Title: Human Calu-3 lung adenocarcinoma cells seven days after alpha-variant SARS-CoV-2 infection versus uninfected cells (1 to 335 of 1006)

Calu-3 airway epithelial cancer cells were exposed for two hours to live SARS-CoV-2 of the alpha variant, washed, and cultured for seven days. Uninfected cells grown in parallel served as the reference. By a week, ongoing viral spread and the host antiviral response can both reshape the cell population.

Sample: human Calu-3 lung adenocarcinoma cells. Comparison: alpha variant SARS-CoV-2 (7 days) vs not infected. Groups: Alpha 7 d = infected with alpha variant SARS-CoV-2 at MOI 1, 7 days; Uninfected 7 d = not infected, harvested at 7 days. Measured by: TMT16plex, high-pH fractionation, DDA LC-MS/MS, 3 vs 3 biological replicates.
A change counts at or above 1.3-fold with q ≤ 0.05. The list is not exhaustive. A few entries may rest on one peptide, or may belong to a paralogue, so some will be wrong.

Of 9291 proteins compared, 558 were higher and 448 lower in “Alpha 7 d” than in “Uninfected 7 d”.

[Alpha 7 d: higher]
symbol	description	factor	q
IFI44	Interferon-induced protein 44	7.7x	3e-06
OAS2	2'-5'-oligoadenylate synthase 2	6.8x	1e-05
IFIT3	Interferon-induced protein with tetratricopeptide repeats 3	5.1x	1e-05
IFI44L	Interferon-induced protein 44-like	5x	1e-05
ISG15	Ubiquitin-like protein ISG15	5x	1e-05
BST2	Bone marrow stromal antigen 2	5x	1e-05
USP18	Ubl carboxyl-terminal hydrolase 18	4.9x	2e-05
MX1	Interferon-induced GTP-binding protein Mx1	4.7x	1e-05
IFIT1	Antiviral innate immune response effector IFIT1	4.7x	8e-06
IFIT2	Interferon-induced protein with tetratricopeptide repeats 2	4.5x	1e-05
CMPK2	UMP-CMP kinase 2, mitochondrial	4.4x	2e-05
GBP7	Guanylate-binding protein 7	4.3x	1e-05
DDX60	Probable ATP-dependent RNA helicase DDX60	4.1x	1e-05
SP110	Sp110 nuclear body protein	3.9x	1e-05
GBP4	Guanylate-binding protein 4	3.9x	1e-05
IFI16	Gamma-interferon-inducible protein 16	3.8x	1e-05
F3	Tissue factor	3.7x	0.0008
HLA-B	HLA class I histocompatibility antigen, B alpha chain	3.7x	0.0001
OAS3	2'-5'-oligoadenylate synthase 3	3.7x	1e-05
XAF1	XIAP-associated factor 1	3.7x	2e-05
TAP2	Antigen peptide transporter 2	3.7x	8e-05
MX2	Interferon-induced GTP-binding protein Mx2	3.5x	1e-05
GSDMB	Gasdermin-B	3.5x	1e-05
CCN2	CCN family member 2	3.5x	1e-05
OAS1	2'-5'-oligoadenylate synthase 1	3.4x	1e-05
B2M	Beta-2-microglobulin	3.4x	0.0002
THBS1	Thrombospondin-1	3.3x	2e-05
OASL	2'-5'-oligoadenylate synthase-like protein	3.2x	3e-05
HERC6	Probable E3 ubiquitin-protein ligase HERC6	3.2x	1e-05
MMP13	Collagenase 3	3.2x	0.0002
TAP1	Antigen peptide transporter 1	3.2x	3e-05
TRIM22	E3 ubiquitin-protein ligase TRIM22	3.1x	0.0003
CCR1	C-C chemokine receptor type 1	3.1x	0.0001
HERC5	E3 ISG15--protein ligase HERC5	3.1x	1e-05
MCAM	Cell surface glycoprotein MUC18	3x	2e-05
LGALS9	Galectin-9	3x	2e-05
SKOR1	SKI family transcriptional corepressor 1	3x	2e-05
HLA-A	HLA class I histocompatibility antigen, A alpha chain	2.9x	2e-05
SAMHD1	Deoxynucleoside triphosphate triphosphohydrolase SAMHD1	2.9x	2e-05
TFPI2	Tissue factor pathway inhibitor 2	2.9x	0.02
TYMP	Thymidine phosphorylase	2.9x	3e-05
PLSCR1	Phospholipid scramblase 1	2.8x	0.0002
DDX60L	Probable ATP-dependent RNA helicase DDX60-like	2.8x	2e-05
IFIT5	Interferon-induced protein with tetratricopeptide repeats 5	2.8x	2e-05
STAT1	Signal transducer and activator of transcription 1-alpha/beta	2.8x	1e-05
IGFBP5	Insulin-like growth factor-binding protein 5	2.8x	0.0005
CCN1	CCN family member 1	2.8x	1e-05
HLA-F	HLA class I histocompatibility antigen, alpha chain F	2.7x	2e-05
RIGI	Antiviral innate immune response receptor RIG-I	2.7x	1e-05
ISG20	Interferon-stimulated gene 20 kDa protein	2.7x	1e-05
LAMP3	Lysosome-associated membrane glycoprotein 3	2.7x	0.0001
DTX3L	E3 ubiquitin-protein ligase DTX3L	2.7x	2e-05
PARP9	Protein mono-ADP-ribosyltransferase PARP9	2.7x	2e-05
UBE2L6	Ubiquitin/ISG15-conjugating enzyme E2 L6	2.6x	5e-05
IDO1	Indoleamine 2,3-dioxygenase 1	2.6x	0.0002
IFIH1	Interferon-induced helicase C domain-containing protein 1	2.6x	2e-05
BTN3A2	Butyrophilin subfamily 3 member A2	2.6x	4e-05
IFRD1	Interferon-related developmental regulator 1	2.6x	4e-05
APOL3	Apolipoprotein L3	2.6x	4e-05
STC2	Stanniocalcin-2	2.6x	0.001
EPSTI1	Epithelial-stromal interaction protein 1	2.6x	3e-05
TNC	Tenascin	2.5x	9e-05
GBP1	Guanylate-binding protein 1	2.5x	3e-05
HLA-DRA	HLA class II histocompatibility antigen, DR alpha chain	2.5x	0.0001
HELZ2	3'-5' exoribonuclease HELZ2	2.5x	3e-05
MASP2	Mannan-binding lectin serine protease 2	2.4x	0.0003
SP100	Nuclear autoantigen Sp-100	2.4x	1e-05
DHX58	ATP-dependent RNA helicase DHX58	2.4x	5e-05
PARP10	Protein mono-ADP-ribosyltransferase PARP10	2.4x	5e-05
NT5C3A	Cytosolic 5'-nucleotidase 3A	2.4x	2e-05
SAMD9L	Sterile alpha motif domain-containing protein 9-like	2.4x	2e-05
LAP3	Cytosol aminopeptidase	2.4x	3e-05
CKB	Creatine kinase B-type	2.4x	2e-05
RSAD2	S-adenosylmethionine-dependent nucleotide dehydratase RSAD2	2.3x	2e-05
SLC7A5	Large neutral amino acids transporter small subunit 1	2.3x	0.0004
CCN3	CCN family member 3	2.3x	0.0001
EFEMP1	EGF-containing fibulin-like extracellular matrix protein 1	2.3x	0.0001
TREX1	Three-prime repair exonuclease 1	2.3x	0.0007
SDC1	Syndecan-1	2.3x	2e-05
TNFRSF11B	Tumor necrosis factor receptor superfamily member 11B	2.2x	2e-05
ABHD2	Monoacylglycerol lipase ABHD2	2.2x	3e-05
SMOC1	SPARC-related modular calcium-binding protein 1	2.2x	0.0002
GMPR	GMP reductase 1	2.2x	0.002
HLA-DPA1	HLA class II histocompatibility antigen, DP alpha 1 chain	2.2x	0.0002
IRF9	Interferon regulatory factor 9	2.2x	2e-05
UBA7	Ubiquitin-like modifier-activating enzyme 7	2.2x	4e-05
AMD1	S-adenosylmethionine decarboxylase proenzyme	2.2x	8e-05
TIMP3	Metalloproteinase inhibitor 3	2.2x	0.001
BDNF	Neurotrophic factor BDNF precursor form	2.2x	2e-05
CSF1	Macrophage colony-stimulating factor 1	2.2x	0.0001
EIF2AK2	Interferon-induced, double-stranded RNA-activated protein kinase	2.1x	6e-05
SEMA7A	Semaphorin-7A	2.1x	4e-05
CLEC3B	Tetranectin	2.1x	0.0002
ZBP1	Z-DNA-binding protein 1	2.1x	0.0001
AIPL1	Aryl-hydrocarbon-interacting protein-like 1	2.1x	0.01
DNAH11	Dynein axonemal heavy chain 11	2.1x	0.03
PLAUR	Urokinase plasminogen activator surface receptor	2.1x	0.0002
CD55	Complement decay-accelerating factor	2.1x	0.0001
HLA-DPB1	HLA class II histocompatibility antigen, DP beta 1 chain	2.1x	0.0004
SAMD9	Sterile alpha motif domain-containing protein 9	2.1x	2e-05
BTN3A3	Butyrophilin subfamily 3 member A3	2.1x	0.0002
CLSTN1	Calsyntenin-1	2.1x	3e-05
AKAP12	A-kinase anchor protein 12	2.1x	2e-05
CD38	ADP-ribosyl cyclase/cyclic ADP-ribose hydrolase 1	2x	3e-05
BTC	Probetacellulin	2x	0.02
SLC39A8	Metal cation symporter ZIP8	2x	0.002
CYP24A1	1,25-dihydroxyvitamin D(3) 24-hydroxylase, mitochondrial	2x	3e-05
HLA-C	HLA class I histocompatibility antigen, C alpha chain	2x	6e-05
CARD9	Caspase recruitment domain-containing protein 9	2x	0.002
SLC52A2	Solute carrier family 52, riboflavin transporter, member 2	2x	0.003
NFKBIZ	NF-kappa-B inhibitor zeta	2x	0.001
CASP1	Caspase-1	2x	0.0002
TRIM21	E3 ubiquitin-protein ligase TRIM21	2x	5e-05
C3	Complement C3	1.9x	3e-05
DOLK	Dolichol kinase	1.9x	0.02
TXNIP	Thioredoxin-interacting protein	1.9x	0.0001
CPB2	Carboxypeptidase B2	1.9x	0.002
RNF213	E3 ubiquitin-protein ligase RNF213	1.9x	0.0002
TINAGL1	Tubulointerstitial nephritis antigen-like	1.9x	4e-05
FBXL12	F-box/LRR-repeat protein 12	1.9x	0.002
WARS1	Tryptophan--tRNA ligase, cytoplasmic	1.9x	5e-05
PNPT1	Polyribonucleotide nucleotidyltransferase 1, mitochondrial	1.9x	3e-05
PARP14	Protein mono-ADP-ribosyltransferase PARP14	1.9x	3e-05
NMI	N-myc-interactor	1.9x	3e-05
HSPG2	Basement membrane-specific heparan sulfate proteoglycan core protein	1.9x	3e-05
IFI35	Interferon-induced 35 kDa protein	1.9x	0.0002
PSMB9	Proteasome subunit beta type-9	1.9x	0.0002
TFPI	Tissue factor pathway inhibitor	1.9x	0.0001
TRANK1	TPR and ankyrin repeat-containing protein 1	1.9x	4e-05
TAPBP	Tapasin	1.9x	0.0002
C4BPA	C4b-binding protein alpha chain	1.9x	0.0005
FST	Follistatin	1.9x	0.0002
SPOCK2	Testican-2	1.9x	0.0003
TRAM2	Translocating chain-associated membrane protein 2	1.9x	0.008
VAMP5	Vesicle-associated membrane protein 5	1.8x	0.0009
TLR3	Toll-like receptor 3	1.8x	8e-05
SLCO4A1	Solute carrier organic anion transporter family member 4A1	1.8x	0.0006
IGFBP3	Insulin-like growth factor-binding protein 3	1.8x	8e-05
FAM219A	Protein FAM219A	1.8x	0.0001
NET1	Neuroepithelial cell-transforming gene 1 protein	1.8x	0.03
BNIP2	BCL2/adenovirus E1B 19 kDa protein-interacting protein 2	1.8x	0.01
SP140L	Nuclear body protein SP140-like protein	1.8x	3e-05
NTRK3	NT-3 growth factor receptor	1.8x	0.007
PRSS23	Serine protease 23	1.8x	0.0002
CDCP1	CUB domain-containing protein 1	1.8x	0.0007
PML	Protein PML	1.8x	0.0001
PDE3A	cGMP-inhibited 3',5'-cyclic phosphodiesterase 3A	1.8x	6e-05
UQCR10	Cytochrome b-c1 complex subunit 9	1.8x	0.001
MUC13	Mucin-13	1.8x	0.0001
TMEM35B	Transmembrane protein 35B	1.8x	0.0008
SLC38A2	Sodium-coupled neutral amino acid symporter 2	1.8x	0.007
MAFK	Transcription factor MafK	1.8x	4e-05
TDRD1	Tudor domain-containing protein 1	1.8x	0.001
KSR2	Kinase suppressor of Ras 2	1.7x	0.0002
SLC3A2	Amino acid transporter heavy chain SLC3A2	1.7x	4e-05
OGFR	Opioid growth factor receptor	1.7x	5e-05
LGALS3BP	Galectin-3-binding protein	1.7x	0.0001
TDRD7	Tudor domain-containing protein 7	1.7x	0.0002
STING1	Stimulator of interferon genes protein	1.7x	0.0005
VGLL3	Transcription cofactor vestigial-like protein 3	1.7x	0.0002
P3H3	Prolyl 3-hydroxylase 3	1.7x	0.0002
PMF1	Polyamine-modulated factor 1	1.7x	0.002
CD274	Programmed cell death 1 ligand 1	1.7x	0.002
LIPH	Lipase member H	1.7x	0.0009
GTPBP2	GTP-binding protein 2	1.7x	0.0002
SIL1	Nucleotide exchange factor SIL1	1.7x	0.004
FTL	Ferritin light chain	1.7x	5e-05
UNC93B1	Protein unc-93 homolog B1	1.7x	0.0009

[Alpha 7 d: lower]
gene	protein name	factor	q
FXYD2	Sodium/potassium-transporting ATPase subunit gamma	4.1x	3e-05
ADRA2A	Alpha-2A adrenergic receptor	2.7x	0.04
ANXA13	Annexin A13	2.6x	1e-05
TMBIM6	Bax inhibitor 1	2.5x	1e-05
TMT1A	Thiol S-methyltransferase TMT1A	2.5x	0.0003
CHD9NB	CHD9 neighbor protein	2.5x	0.0004
CRYM	Ketimine reductase mu-crystallin	2.4x	2e-05
TMA7	Translation machinery-associated protein 7	2.4x	8e-05
GPNMB	Transmembrane glycoprotein NMB	2.4x	1e-05
CCDC191	Coiled-coil domain-containing protein 191	2.4x	0.004
PAH	Phenylalanine-4-hydroxylase	2.4x	0.0001
NPC2	NPC intracellular cholesterol transporter 2	2.3x	0.002
GM2A	Ganglioside GM2 activator	2.3x	2e-05
H2AC21	Histone H2A type 2-B	2.2x	0.03
VPS37C	Vacuolar protein sorting-associated protein 37C	2.2x	0.0003
KLF6	Krueppel-like factor 6	2.1x	0.01
MME	Neprilysin	2.1x	3e-05
TMA7B	Translation machinery-associated protein 7B	2.1x	0.008
H1-2	Histone H1.2	2.1x	0.009
CALML4	Calmodulin-like protein 4	2.1x	2e-05
ORMDL1	ORM1-like protein 1	2x	0.005
SNCA	Alpha-synuclein	2x	0.0005
AKR1B10	Aldo-keto reductase family 1 member B10	2x	3e-05
ANKS4B	Ankyrin repeat and SAM domain-containing protein 4B	2x	9e-05
PRR15L	Proline-rich protein 15-like protein	2x	0.0001
ANPEP	Aminopeptidase N	2x	3e-05
ARL14	ADP-ribosylation factor-like protein 14	2x	0.001
PDCD4	Programmed cell death protein 4	1.9x	4e-05
LAPTM4A	Lysosomal-associated transmembrane protein 4A	1.9x	0.009
CTNND2	Catenin delta-2	1.9x	0.0002
ZNF706	Zinc finger protein 706	1.9x	0.01
SGK2	Serine/threonine-protein kinase Sgk2	1.9x	0.0004
TCN1	Transcobalamin-1	1.9x	0.004
TTC3	E3 ubiquitin-protein ligase TTC3	1.9x	0.01
CMTM4	CKLF-like MARVEL transmembrane domain-containing protein 4	1.9x	0.01
PCSK1N	ProSAAS	1.9x	8e-05
CLDN10	Claudin-10	1.8x	0.001
ALDH1L1	Cytosolic 10-formyltetrahydrofolate dehydrogenase	1.8x	3e-05
CYP27A1	Sterol 26-hydroxylase, mitochondrial	1.8x	3e-05
GAS2	Growth arrest-specific protein 2	1.8x	4e-05
IQGAP2	Ras GTPase-activating-like protein IQGAP2	1.8x	0.0001
SLC12A2	Solute carrier family 12 member 2	1.8x	4e-05
TPPP3	Tubulin polymerization-promoting protein family member 3	1.8x	5e-05
VAV3	Guanine nucleotide exchange factor VAV3	1.8x	9e-05
C11orf54	Ester hydrolase C11orf54	1.8x	0.0004
MPPE1	Metallophosphoesterase 1	1.8x	0.009
PLCB4	1-phosphatidylinositol 4,5-bisphosphate phosphodiesterase beta-4	1.8x	3e-05
RBM3	RNA-binding protein 3	1.8x	0.0001
NOSTRIN	Nostrin	1.8x	0.0003
CAPS	Calcyphosin	1.8x	6e-05
KCNH5	Voltage-gated delayed rectifier potassium channel KCNH5	1.8x	0.02
VCAN	Versican core protein	1.8x	3e-05
PDZK1	Na(+)/H(+) exchange regulatory cofactor NHE-RF3	1.8x	0.0005
CRIPT	Cysteine-rich PDZ-binding protein	1.8x	0.006
ZDHHC7	Palmitoyltransferase ZDHHC7	1.7x	0.02
CTSH	Pro-cathepsin H	1.7x	0.0003
ACE2	Angiotensin-converting enzyme 2	1.7x	0.0002
USH1C	Harmonin	1.7x	9e-05
MLPH	Melanophilin	1.7x	0.0002
APPL2	DCC-interacting protein 13-beta	1.7x	5e-05
EFNB1	Ephrin-B1	1.7x	0.0007
TM7SF2	Delta(14)-sterol reductase TM7SF2	1.7x	0.04
CEACAM7	Cell adhesion molecule CEACAM7	1.7x	0.001
BTG1	Protein BTG1	1.7x	0.006
TMT1B	Thiol S-methyltransferase TMT1B	1.7x	0.0007
LGALS2	Galectin-2	1.7x	0.001
PIGR	Polymeric immunoglobulin receptor	1.7x	0.0005
ABI3BP	Target of Nesh-SH3	1.7x	0.0004
ASB9	Ankyrin repeat and SOCS box protein 9	1.7x	0.0001
GNS	N-acetylglucosamine-6-sulfatase	1.7x	5e-05
ACAD10	Acyl-CoA dehydrogenase family member 10	1.7x	0.0002
NDRG1	Protein NDRG1	1.7x	0.0001
PRSS33	Serine protease 33	1.7x	0.009
UMAD1	UBAP1-MVB12-associated (UMA)-domain containing protein 1	1.7x	0.0006
SLC39A10	Zinc transporter ZIP10	1.7x	9e-05
CFTR	Cystic fibrosis transmembrane conductance regulator	1.7x	0.0007
HGD	Homogentisate 1,2-dioxygenase	1.7x	0.0003
H1-1	Histone H1.1	1.7x	0.001
PHPT1	14 kDa phosphohistidine phosphatase	1.6x	0.0003
KRT20	Keratin, type I cytoskeletal 20	1.6x	9e-05
ALDOB	Fructose-bisphosphate aldolase B	1.6x	0.0002
HNMT	Histamine N-methyltransferase	1.6x	6e-05
MGAM2	Probable maltase-glucoamylase 2	1.6x	8e-05
IDS	Iduronate 2-sulfatase	1.6x	9e-05
BDH2	Dehydrogenase/reductase SDR family member 6	1.6x	0.0001
AHNAK	Neuroblast differentiation-associated protein AHNAK	1.6x	0.0004
VIL1	Villin-1	1.6x	5e-05
GJB1	Gap junction beta-1 protein	1.6x	0.0003
DEPTOR	DEP domain-containing mTOR-interacting protein	1.6x	0.001
EEIG2	EEIG family member 2	1.6x	0.0005
PDGFD	Platelet-derived growth factor D	1.6x	0.0006
CPD	Carboxypeptidase D	1.6x	6e-05
VGLL4	Transcription cofactor vestigial-like protein 4	1.6x	0.0003
BLOC1S2	Biogenesis of lysosome-related organelles complex 1 subunit 2	1.6x	0.003
SUMF1	Formylglycine-generating enzyme	1.6x	8e-05
NAALADL2	Inactive N-acetylated-alpha-linked acidic dipeptidase-like protein 2	1.6x	0.0004
LAMTOR3	Ragulator complex protein LAMTOR3	1.6x	0.001
CCDC92	Coiled-coil domain-containing protein 92	1.6x	0.0005
PAIP2B	Polyadenylate-binding protein-interacting protein 2B	1.6x	0.0002
DTWD2	tRNA-uridine aminocarboxypropyltransferase 2	1.6x	0.02
MMP7	Matrilysin	1.6x	0.002
BBLN	Bublin coiled-coil protein	1.6x	0.02
HOGA1	4-hydroxy-2-oxoglutarate aldolase, mitochondrial	1.6x	0.002
OLFM4	Olfactomedin-4	1.6x	0.001
CLYBL	Citramalyl-CoA lyase, mitochondrial	1.6x	0.0004
C11orf52	Uncharacterized protein C11orf52	1.6x	0.002
ABRACL	Costars family protein ABRACL	1.6x	0.0006
SLC44A4	Choline transporter-like protein 4	1.6x	0.0004
AAMDC	Mth938 domain-containing protein	1.6x	9e-05
MUC5AC	Mucin-5AC	1.6x	0.0001
PNMA2	Paraneoplastic antigen Ma2	1.6x	0.0002
GALC	Galactocerebrosidase	1.6x	0.0002
SYNE2	Nesprin-2	1.6x	8e-05
NDRG2	Protein NDRG2	1.6x	0.0005
H1-3	Histone H1.3	1.6x	0.02
DPYSL2	Dihydropyrimidinase-related protein 2	1.6x	9e-05
AMACR	Alpha-methylacyl-CoA racemase	1.6x	0.001
MAPRE2	Microtubule-associated protein RP/EB family member 2	1.6x	0.0002
FAAH2	Fatty-acid amide hydrolase 2	1.6x	0.01
DYNC2LI1	Cytoplasmic dynein 2 light intermediate chain 1	1.6x	0.0008
NT5DC2	5'-nucleotidase domain-containing protein 2	1.6x	0.0001
C2orf76	UPF0538 protein C2orf76	1.6x	0.0004
KALRN	Kalirin	1.6x	0.05
SPP1	Osteopontin	1.6x	0.0001
PDK1	[Pyruvate dehydrogenase (acetyl-transferring)] kinase isozyme 1, mitochondrial	1.6x	0.0003
REEP6	Receptor expression-enhancing protein 6	1.5x	0.0004
SLCO4C1	Solute carrier organic anion transporter family member 4C1	1.5x	0.004
PTGR2	Prostaglandin reductase 2	1.5x	0.006
BCL7C	B-cell CLL/lymphoma 7 protein family member C	1.5x	0.02
PCMTD2	Protein-L-isoaspartate O-methyltransferase domain-containing protein 2	1.5x	0.0005
FXYD3	FXYD domain-containing ion transport regulator 3	1.5x	0.004
ANXA10	Annexin A10	1.5x	0.004
CRYL1	Lambda-crystallin homolog	1.5x	0.003
ARNT	Aryl hydrocarbon receptor nuclear translocator	1.5x	0.001
CLN5	Bis(monoacylglycero)phosphate synthase CLN5	1.5x	0.002
ACO1	Cytoplasmic aconitate hydratase	1.5x	0.0001
GSN	Gelsolin	1.5x	0.0002
ASAH1	Acid ceramidase	1.5x	0.0002
FAM3D	Protein FAM3D	1.5x	0.0005
LHPP	Phospholysine phosphohistidine inorganic pyrophosphate phosphatase	1.5x	0.0001
LRP1	Prolow-density lipoprotein receptor-related protein 1	1.5x	0.0002
CSNK1G3	Casein kinase I isoform gamma-3	1.5x	0.02
S100A13	Protein S100-A13	1.5x	0.001
CPVL	Probable serine carboxypeptidase CPVL	1.5x	0.004
HP1BP3	Heterochromatin protein 1-binding protein 3	1.5x	0.002
AKR1D1	Aldo-keto reductase family 1 member D1	1.5x	0.002
CMIP	C-Maf-inducing protein	1.5x	0.0001
LPP	Lipoma-preferred partner	1.5x	0.0001
GCHFR	GTP cyclohydrolase 1 feedback regulatory protein	1.5x	0.0008
MAP2K6	Dual specificity mitogen-activated protein kinase kinase 6	1.5x	0.0002
PRKX	cAMP-dependent protein kinase catalytic subunit PRKX	1.5x	0.001
MYRIP	Rab effector MyRIP	1.5x	0.0001
CTSD	Cathepsin D	1.5x	0.003
FBP1	Fructose-1,6-bisphosphatase 1	1.5x	0.0003
ATOH7	Transcription factor ATOH7	1.5x	0.01
PJA2	E3 ubiquitin-protein ligase Praja-2	1.5x	0.0002
ARSK	Arylsulfatase K	1.5x	0.0002
MAPT	Microtubule-associated protein tau	1.5x	0.0002
ANXA4	Annexin A4	1.5x	0.0003
PRIMPOL	DNA-directed primase/polymerase protein	1.5x	0.006
MYO1D	Unconventional myosin-Id	1.5x	0.0001
HNF1B	Hepatocyte nuclear factor 1-beta	1.5x	0.001
MAOA	Amine oxidase [flavin-containing] A	1.5x	0.0001
PKIB	cAMP-dependent protein kinase inhibitor beta	1.5x	0.004
STAU2	Double-stranded RNA-binding protein Staufen homolog 2	1.5x	0.0007
ATP9A	Probable phospholipid-transporting ATPase IIA	1.5x	0.001
DHFR	Dihydrofolate reductase	1.5x	0.0002

Interferon-stimulated antiviral proteins, guanylate-binding proteins and MHC class I antigen presentation (HLA-B, TAP2) are raised, and tissue factor (F3) and CCN2 are also higher. Decreases include lysosomal proteins such as NPC2 and GM2A, the chloride channel CFTR and the cholesterol-synthesis enzyme HMGCS1.